## Mus musculus Kelch repeat and BTB domain-containing protein 3 (Kbtbd3) [Q8BHI4]

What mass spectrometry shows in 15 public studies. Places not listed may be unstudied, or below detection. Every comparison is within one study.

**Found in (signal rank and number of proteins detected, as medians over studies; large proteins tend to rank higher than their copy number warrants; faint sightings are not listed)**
* gonadal white adipocytes  rank 1700 of 7600 (1 study)
* primary neurons  rank 3900 of 9200 (1 study)
* midbrain  rank 3000 of 5100 (1 study)
* brain  rank 3900 of 7500 (7 studies, 2400 to 5500)
* thalamus  rank 4600 of 8800 (1 study)
* cerebral cortex  rank 4800 of 8600 (1 study)
* dorsal root ganglion  rank 5100 of 8800 (2 studies, 3800 to 6500)
* striatum  rank 4600 of 7000 (2 studies, 3500 to 5600)